# ytfP (Uncharacterized protein YtfP) in Bacillus subtilis

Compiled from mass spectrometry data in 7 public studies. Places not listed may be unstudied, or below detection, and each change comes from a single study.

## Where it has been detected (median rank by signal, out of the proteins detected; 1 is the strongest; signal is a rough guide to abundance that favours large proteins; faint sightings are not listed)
- cultured cells [no. 940 of 1700 (6 studies, 480 to 1100)]
- pellicle biofilm [no. 1200 of 2500 (1 study)]

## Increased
- ymcA deletion vs wild type, 60 min after shift to 54 °C, in Bacillus subtilis cultures grown in LB medium at 37 °C: 2.8x (n=3)
- ymcA deletion vs wild type, late exponential phase, in Bacillus subtilis 168 cells grown in LB: 2.5x (n=4)
- ymcA deletion vs (p)ppGpp0 parent, late exponential phase, in Bacillus subtilis 168 cells grown in LB: 1.9x (n=4)

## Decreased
- 60 min at 54 °C vs before heat shock, wild type, in Bacillus subtilis cultures grown in LB medium at 37 °C: 2.3x (n=3)